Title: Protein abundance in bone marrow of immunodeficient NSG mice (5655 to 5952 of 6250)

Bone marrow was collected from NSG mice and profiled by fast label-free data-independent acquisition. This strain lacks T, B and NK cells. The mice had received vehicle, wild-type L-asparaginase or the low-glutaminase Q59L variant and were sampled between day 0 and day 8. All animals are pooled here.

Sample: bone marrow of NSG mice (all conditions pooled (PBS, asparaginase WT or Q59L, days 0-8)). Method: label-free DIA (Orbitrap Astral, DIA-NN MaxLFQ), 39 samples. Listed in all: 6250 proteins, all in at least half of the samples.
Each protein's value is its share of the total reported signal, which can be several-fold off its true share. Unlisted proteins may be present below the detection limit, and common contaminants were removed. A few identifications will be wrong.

gene,protein name,share (ppm),found in
Ptprf,Receptor-type tyrosine-protein phosphatase F,10,31/39
Als2,Alsin,10,33/39
Dpf2,Zinc finger protein ubi-d4,10,25/39
Ctif,CBP80/20-dependent translation initiation factor,10,28/39
Fbxo7,F-box only protein 7,10,30/39
Incenp,Inner centromere protein,10,38/39
Ccdc88c,Protein Daple,10,38/39
Churc1,Protein Churchill,10,28/39
F8a1,40-kDa huntingtin-associated protein,10,34/39
Rab4a,Ras-related protein Rab-4A,10,25/39
Eppk1,Epiplakin,10,22/39
Irf5,Interferon regulatory factor 5,10,37/39
Adcy5,Adenylate cyclase type 5,10,29/39
Mlf2,Myeloid leukemia factor 2,10,34/39
Gpatch11,G patch domain-containing protein 11,10,37/39
Spout1,28S rRNA (uridine-N(3))-methyltransferase,10,23/39
Smox,Spermine oxidase,10,28/39
Cd151,CD151 antigen,10,34/39
Arhgap10,Rho GTPase-activating protein 10,10,28/39
Tasor,Protein TASOR,10,28/39
Iqsec2,IQ motif and SEC7 domain-containing protein 2,10,20/39
Cyp27a1,"Sterol 26-hydroxylase, mitochondrial",10,20/39
Gorasp2,Golgi reassembly-stacking protein 2,10,33/39
Ddx31,ATP-dependent DNA helicase DDX31,10,38/39
Mapk7,Mitogen-activated protein kinase 7,10,27/39
Acbd6,Acyl-CoA-binding domain-containing protein 6,10,31/39
Ids,Iduronate 2-sulfatase,10,26/39
Nuf2,Kinetochore protein Nuf2,9.9,29/39
Sik2,Serine/threonine-protein kinase SIK2,9.9,28/39
Ect2,Protein ECT2,9.9,31/39
Ifi203,Interferon-activable protein 203,9.9,30/39
Fastkd2,"FAST kinase domain-containing protein 2, mitochondrial",9.9,29/39
Utp6,U3 small nucleolar RNA-associated protein 6 homolog,9.9,30/39
Smim20,Small integral membrane protein 20,9.9,21/39
Mtres1,Mitochondrial transcription rescue factor 1,9.9,21/39
Pomgnt2,"Protein O-linked-mannose beta-1,4-N-acetylglucosaminyltransferase 2",9.9,30/39
Usp34,Ubiquitin carboxyl-terminal hydrolase 34,9.9,36/39
Cfhr4,Complement factor H-related 4,9.9,26/39
Mfsd5,Molybdate-anion transporter,9.8,27/39
Eif2ak3,Eukaryotic translation initiation factor 2-alpha kinase 3,9.8,27/39
Fbxl18,F-box and leucine-rich repeat protein 18,9.8,26/39
Wwox,WW domain-containing oxidoreductase,9.8,27/39
Lrrc14,Leucine-rich repeat-containing protein 14,9.8,24/39
Bloc1s3,Biogenesis of lysosome-related organelles complex 1 subunit 3,9.8,34/39
Ears2,"Nondiscriminating glutamyl-tRNA synthetase EARS2, mitochondrial",9.8,25/39
Dipk2a,Divergent protein kinase domain 2A,9.8,30/39
Dnmbp,Dynamin-binding protein,9.8,31/39
Cdh2,Cadherin-2,9.8,22/39
St3gal2,"CMP-N-acetylneuraminate-beta-galactosamide-alpha-2,3-sialyltransferase 2",9.8,29/39
Nfrkb,Nuclear factor related to kappa-B-binding protein,9.8,33/39
Zfyve16,Zinc finger FYVE domain-containing protein 16,9.8,23/39
Ncoa1,Nuclear receptor coactivator 1,9.7,30/39
N4bp1,NEDD4-binding protein 1,9.7,31/39
Sharpin,Sharpin,9.7,25/39
Ndufb1,NADH dehydrogenase [ubiquinone] 1 beta subcomplex subunit 1,9.7,33/39
Nol10,Nucleolar protein 10,9.7,30/39
Tmem106b,Transmembrane protein 106B,9.7,32/39
Tada1,Transcriptional adapter 1,9.7,29/39
Glcci1,Glucocorticoid-induced transcript 1 protein,9.7,27/39
Znf512,Zinc finger protein 512,9.7,33/39
Fbxl8,F-box/LRR-repeat protein 8,9.7,36/39
Copz2,Coatomer subunit zeta-2,9.6,34/39
Dcun1d2,DCN1-like protein 2,9.6,30/39
Prom1,Prominin-1,9.6,26/39
Ankh,Mineralization regulator ANKH,9.6,27/39
Frmd4a,FERM domain-containing protein 4A,9.6,27/39
Zer1,Protein zer-1 homolog,9.6,36/39
Reep3,Receptor expression-enhancing protein 3,9.6,32/39
Limd1,LIM domain-containing protein 1,9.6,28/39
Rft1,Man(5)GlcNAc(2)-PP-dolichol translocation protein RFT1,9.5,27/39
Stat4,Signal transducer and activator of transcription 4,9.5,36/39
Sla,Src-like-adapter,9.5,33/39
Rrp1b,Ribosomal RNA processing protein 1 homolog B,9.5,35/39
Gorasp1,Golgi reassembly-stacking protein 1,9.5,21/39
Slc25a16,Solute carrier family 25 member 16,9.5,28/39
Saa4,Serum amyloid A-4 protein,9.5,23/39
Siglec12,Sialic acid-binding Ig-like lectin 12,9.5,24/39
Gab1,GRB2-associated-binding protein 1,9.5,26/39
Slc38a1,Sodium-coupled neutral amino acid symporter 1,9.5,26/39
Gon4l,GON-4-like protein,9.5,23/39
Haus6,"HAUS augmin-like complex, subunit 6",9.5,31/39
Klhl22,Kelch-like protein 22,9.4,29/39
Map2k5,Dual specificity mitogen-activated protein kinase kinase 5,9.4,31/39
Exog,"Nuclease EXOG, mitochondrial",9.4,26/39
Epm2a,Laforin,9.4,23/39
Tmem245,Transmembrane protein 245,9.4,25/39
Slfn2,Schlafen family member 2,9.4,26/39
Hykk,Hydroxylysine kinase,9.4,21/39
Cul7,Cullin-7,9.4,33/39
Cdyl,Chromodomain Y-like protein,9.3,31/39
Rimoc1,RAB7A-interacting MON1-CCZ1 complex subunit 1,9.3,24/39
Xiap,E3 ubiquitin-protein ligase XIAP,9.3,27/39
Kdm5c,Lysine-specific demethylase 5C,9.3,29/39
Klf13,Krueppel-like factor 13,9.3,31/39
Galnt10,Polypeptide N-acetylgalactosaminyltransferase 10,9.3,26/39
Senp1,Sentrin-specific protease 1,9.3,28/39
Tdp2,Tyrosyl-DNA phosphodiesterase 2,9.3,27/39
Slc9a6,Sodium/hydrogen exchanger 6,9.2,25/39
Oxnad1,Oxidoreductase NAD-binding domain-containing protein 1,9.2,21/39
Spryd7,SPRY domain-containing protein 7,9.2,27/39
Irak1,Interleukin-1 receptor-associated kinase 1,9.2,28/39
Sft2d2,Vesicle transport protein SFT2B,9.2,35/39
Rab28,Ras-related protein Rab-28,9.2,28/39
Q8C708,Transmembrane protein C16orf54 homolog,9.2,29/39
Mpg,DNA-3-methyladenine glycosylase,9.2,36/39
Zc3hc1,Zinc finger C3HC-type protein 1,9.2,29/39
Icoslg,ICOS ligand,9.2,26/39
Pilrb,Paired immunoglobulin-like type 2 receptor beta,9.2,26/39
Sppl2b,Signal peptide peptidase-like 2B,9.2,28/39
Sidt2,SID1 transmembrane family member 2,9.2,22/39
Lrsam1,E3 ubiquitin-protein ligase LRSAM1,9.1,26/39
Gpn1,GPN-loop GTPase 1,9.1,31/39
Zftraf1,Zinc finger TRAF-type-containing protein 1,9.1,36/39
Setd2,Histone-lysine N-methyltransferase SETD2,9.1,31/39
Mtnd5,NADH-ubiquinone oxidoreductase chain 5,9.1,22/39
Nadsyn1,Glutamine-dependent NAD(+) synthetase,9.1,24/39
Vps72,Vacuolar protein sorting-associated protein 72 homolog,9.1,22/39
Tgfbr2,TGF-beta receptor type-2,9.1,29/39
Tle5,TLE family member 5,9.1,23/39
Bcar1,Breast cancer anti-estrogen resistance protein 1,9.1,20/39
Dffb,DNA fragmentation factor subunit beta,9,29/39
Oma1,"Metalloendopeptidase OMA1, mitochondrial",9,21/39
Orc3,Origin recognition complex subunit 3,9,31/39
Map7d1,MAP7 domain-containing protein 1,9,34/39
Tmem120a,Transmembrane protein 120A,9,26/39
Irgm2,Immunity-related GTPase family M protein 2,9,32/39
Rnpc3,RNA-binding region-containing protein 3,9,25/39
Katna1,Katanin p60 ATPase-containing subunit A1,9,30/39
Gid4,Glucose-induced degradation protein 4 homolog,9,22/39
Brat1,Integrator complex assembly factor BRAT1,9,26/39
Sh3bp2,SH3 domain-binding protein 2,9,27/39
Gtf3c2,General transcription factor 3C polypeptide 2,9,25/39
Dnajc6,Auxilin,9,25/39
Ifit2,Interferon-induced protein with tetratricopeptide repeats 2,9,27/39
Lsm11,U7 snRNA-associated Sm-like protein LSm11,9,29/39
Csf3r,Granulocyte colony-stimulating factor receptor,8.9,31/39
Sgce,Epsilon-sarcoglycan,8.9,26/39
Exosc7,Exosome complex exonuclease RRP42,8.9,30/39
Hgfac,Hepatocyte growth factor activator serine protease,8.9,23/39
Blm,RecQ-like DNA helicase BLM,8.9,23/39
Tlr7,Toll-like receptor 7,8.9,35/39
Ccdc9,Coiled-coil domain-containing protein 9,8.9,26/39
Dapk3,Death-associated protein kinase 3,8.9,23/39
Bud13,BUD13 homolog,8.9,27/39
Capn3,Calpain-3,8.9,25/39
Oasl1,2'-5'-oligoadenylate synthase-like protein 1,8.9,30/39
Gemin6,Gem-associated protein 6,8.8,36/39
Atg101,Autophagy-related protein 101,8.8,21/39
Ncoa3,Nuclear receptor coactivator 3,8.8,29/39
Hmbox1,Homeobox-containing protein 1,8.8,26/39
Zbtb7a,Zinc finger and BTB domain-containing protein 7A,8.8,30/39
Adck1,AarF domain-containing protein kinase 1,8.8,29/39
Plekhm1,Pleckstrin homology domain-containing family M member 1,8.8,21/39
Kank3,KN motif and ankyrin repeat domain-containing protein 3,8.8,23/39
Entpd5,Ectonucleoside triphosphate diphosphohydrolase 5,8.7,26/39
Me3,"NADP-dependent malic enzyme, mitochondrial",8.7,20/39
Tmem38b,Trimeric intracellular cation channel type B,8.7,27/39
Taf5l,TAF5-like RNA polymerase II p300/CBP-associated factor-associated factor 65 kDa subunit 5L,8.7,29/39
Tmub1,Transmembrane and ubiquitin-like domain-containing protein 1,8.7,29/39
Luzp1,Leucine zipper protein 1,8.7,26/39
Map3k3,Mitogen-activated protein kinase kinase kinase 3,8.7,35/39
Sh2b2,SH2B adapter protein 2,8.6,31/39
Micu1,"Calcium uptake protein 1, mitochondrial",8.6,35/39
Ergic2,Endoplasmic reticulum-Golgi intermediate compartment protein 2,8.6,21/39
Azi2,5-azacytidine-induced protein 2,8.6,33/39
Utp4,U3 small nucleolar RNA-associated protein 4 homolog,8.6,25/39
Cep192,Centrosomal protein 192,8.6,23/39
Gtf2h4,General transcription factor IIH subunit 4,8.6,27/39
Ska2,SKA complex subunit 2,8.6,27/39
Srp19,Signal recognition particle 19 kDa protein,8.6,28/39
Entpd2,Ectonucleoside triphosphate diphosphohydrolase 2,8.6,32/39
Phf8,Histone lysine demethylase PHF8,8.5,22/39
Bcl11a,BCL11 transcription factor A,8.5,23/39
Klhl40,Kelch-like protein 40,8.5,20/39
Thumpd2,U6 snRNA (guanine-N(2))-methyltransferase THUMPD2,8.5,33/39
Abcc9,ATP-binding cassette sub-family C member 9,8.5,27/39
Dlg2,Disks large homolog 2,8.5,23/39
Rras2,Ras-related protein R-Ras2,8.5,33/39
Notch2,Neurogenic locus notch homolog protein 2,8.5,31/39
Dock6,Dedicator of cytokinesis protein 6,8.5,25/39
Pcolce,Procollagen C-endopeptidase enhancer 1,8.5,27/39
Mfsd3,Major facilitator superfamily domain-containing protein 3,8.5,30/39
Ube2f,NEDD8-conjugating enzyme UBE2F,8.5,34/39
Borcs6,BLOC-1-related complex subunit 6,8.5,20/39
Kif21a,Kinesin-like protein KIF21A,8.5,25/39
Mthfr,Methylenetetrahydrofolate reductase (NADPH),8.4,37/39
Slc35a1,CMP-sialic acid transporter,8.4,39/39
St7,Suppressor of tumorigenicity 7 protein,8.4,27/39
Bin3,Bridging integrator 3,8.4,21/39
Cdh13,Cadherin-13,8.4,31/39
Rbpms,RNA-binding protein with multiple splicing,8.4,21/39
Gramd4,GRAM domain-containing protein 4,8.4,34/39
Cmya5,Cardiomyopathy-associated protein 5,8.4,20/39
Snip1,Smad nuclear-interacting protein 1,8.4,29/39
Abl2,Tyrosine-protein kinase ABL2,8.4,33/39
Itga11,Integrin alpha-11,8.3,25/39
Hdac5,Histone deacetylase 5,8.3,22/39
Sirpb1c,Tyrosine-protein phosphatase non-receptor type substrate 1,8.3,31/39
Imp3,U3 small nucleolar ribonucleoprotein protein IMP3,8.3,21/39
Ctc1,CST complex subunit CTC1,8.3,21/39
Ythdf2,YTH domain-containing family protein 2,8.3,31/39
Hmg20b,SWI/SNF-related matrix-associated actin-dependent regulator of chromatin subfamily E member 1-related,8.3,32/39
Specc1l,Cytospin-A,8.3,27/39
Tmem104,Transmembrane protein 104,8.3,21/39
Nbeal1,Neurobeachin like 1,8.3,22/39
Ddx60,DExD/H box helicase 60,8.2,26/39
Gtf2e1,General transcription factor IIE subunit 1,8.2,26/39
Vps37b,Vacuolar protein sorting-associated protein 37B,8.2,34/39
Farp1,"FERM, ARHGEF and pleckstrin domain-containing protein 1",8.2,20/39
Trio,Triple functional domain protein,8.2,29/39
Npr1,Atrial natriuretic peptide receptor 1,8.2,23/39
Arhgef10l,Rho guanine nucleotide exchange factor 10-like protein,8.2,28/39
Lin9,Protein lin-9 homolog,8.2,26/39
Sec14l1,SEC14-like protein 1,8.2,20/39
Tor1b,Torsin-1B,8.1,25/39
Pank1,Pantothenate kinase 1,8.1,23/39
Khk,Ketohexokinase,8.1,22/39
Med10,Mediator of RNA polymerase II transcription subunit 10,8.1,23/39
Gdpgp1,GDP-D-glucose phosphorylase 1,8.1,27/39
Sqle,Squalene monooxygenase,8.1,26/39
Ptpmt1,Phosphatidylglycerophosphatase and protein-tyrosine phosphatase 1,8.1,28/39
Prune2,Protein prune homolog 2,8.1,24/39
P2rx7,P2X purinoceptor 7,8.1,21/39
Trmu,Mitochondrial tRNA-specific 2-thiouridylase 1,8,32/39
Polr2j,DNA-directed RNA polymerase II subunit RPB11,8,27/39
Rbm33,RNA-binding protein 33,8,24/39
Cyp1b1,Cytochrome P450 1B1,8,25/39
Lmo7,LIM domain only 7,8,21/39
Trub1,Pseudouridylate synthase TRUB1,8,29/39
Rinl,Ras and Rab interactor-like protein,8,31/39
Pptc7,Protein phosphatase PTC7 homolog,7.9,23/39
Myzap,Myocardial zonula adherens protein,7.9,24/39
Hdac4,Histone deacetylase 4,7.9,33/39
Orc5,Origin recognition complex subunit 5,7.8,38/39
Zmym3,Zinc finger MYM-type protein 3,7.8,20/39
Akt3,RAC-gamma serine/threonine-protein kinase,7.8,24/39
Trim27,Zinc finger protein RFP,7.8,25/39
Maco1,Macoilin,7.8,25/39
Pgpep1,Pyroglutamyl-peptidase 1,7.8,26/39
Fbrs,Probable fibrosin-1,7.8,27/39
Dab2ip,Disabled homolog 2-interacting protein,7.8,26/39
Fbln5,Fibulin-5,7.8,22/39
Snx14,Sorting nexin-14,7.7,32/39
Cracd,Capping protein-inhibiting regulator of actin dynamics,7.7,28/39
Agtpbp1,Cytosolic carboxypeptidase 1,7.7,35/39
Q3U6N9,UPF0488 protein C8orf33 homolog,7.7,26/39
Gle1,mRNA export factor GLE1,7.7,26/39
Brip1,Fanconi anemia group J protein homolog,7.6,25/39
Plcb4,"1-phosphatidylinositol 4,5-bisphosphate phosphodiesterase",7.6,25/39
Pltp,Phospholipid transfer protein,7.6,26/39
Rreb1,Ras-responsive element-binding protein 1,7.6,33/39
Ipcef1,Interactor protein for cytohesin exchange factors 1,7.6,20/39
Marf1,Meiosis regulator and mRNA stability factor 1,7.6,29/39
Usp45,Ubiquitin carboxyl-terminal hydrolase 45,7.6,29/39
Fgd5,"FYVE, RhoGEF and PH domain-containing protein 5",7.6,20/39
Cdkn2d,Cyclin-dependent kinase 4 inhibitor D,7.6,28/39
Mrpl34,Large ribosomal subunit protein bL34m,7.6,29/39
Scin,Scinderin,7.6,26/39
Tmem168,Transmembrane protein 168,7.6,24/39
Samd4b,Protein Smaug homolog 2,7.6,28/39
Xpo6,Exportin-6,7.6,24/39
Ddx54,ATP-dependent RNA helicase DDX54,7.5,36/39
Znf22,Zinc finger protein 22,7.5,32/39
Swi5,DNA repair protein SWI5 homolog,7.5,22/39
Rb1cc1,RB1-inducible coiled-coil protein 1,7.5,33/39
Pomp,Proteasome maturation protein,7.5,22/39
Tmem59,Transmembrane protein 59,7.5,30/39
Clcn7,H(+)/Cl(-) exchange transporter 7,7.5,22/39
Runx1,Runt-related transcription factor 1,7.5,24/39
Ndst1,Bifunctional heparan sulfate N-deacetylase/N-sulfotransferase 1,7.5,20/39
Commd8,COMM domain-containing protein 8,7.5,25/39
Fchsd2,F-BAR and double SH3 domains protein 2,7.5,27/39
Atp9a,Probable phospholipid-transporting ATPase IIA,7.4,22/39
Fgd4,"FYVE, RhoGEF and PH domain-containing protein 4",7.4,23/39
Wars2,"Tryptophan--tRNA ligase, mitochondrial",7.4,24/39
Maged2,Melanoma-associated antigen D1,7.4,32/39
Gbp5,Guanylate-binding protein 5,7.4,23/39
Rbfa,"Putative ribosome-binding factor A, mitochondrial",7.4,23/39
Obsl1,Obscurin-like protein 1,7.4,21/39
Nipa1,Magnesium transporter NIPA1,7.4,27/39
Polr1f,DNA-directed RNA polymerase I subunit RPA43,7.3,20/39
Trak2,"Trafficking protein, kinesin binding 2",7.3,25/39
Dcp1b,mRNA-decapping enzyme 1B,7.2,26/39
Mmtag2,Multiple myeloma tumor-associated protein 2 homolog,7.2,33/39
Xpr1,Solute carrier family 53 member 1,7.2,26/39
Telo2,Telomere length regulation protein TEL2 homolog,7.2,21/39
Eif4enif1,Eukaryotic translation initiation factor 4E transporter,7.2,22/39
Hacl1,2-hydroxyacyl-CoA lyase 1,7.2,22/39
Trappc6a,Trafficking protein particle complex subunit 6A,7.2,26/39
Dazap1,DAZ-associated protein 1,7.2,24/39
Garem1,GRB2-associated and regulator of MAPK protein,7.2,25/39
Fam76a,Protein FAM76A,7.2,28/39
Rasgrp4,RAS guanyl-releasing protein 4,7.1,26/39
Rad54l,DNA repair and recombination protein RAD54-like,7.1,28/39
Adgrl2,Adhesion G protein-coupled receptor L2,7.1,20/39
Sin3b,Paired amphipathic helix protein Sin3b,7.1,30/39
Akap8l,A-kinase anchor protein 8-like,7.1,26/39
Hycc1,Hyccin,7.1,25/39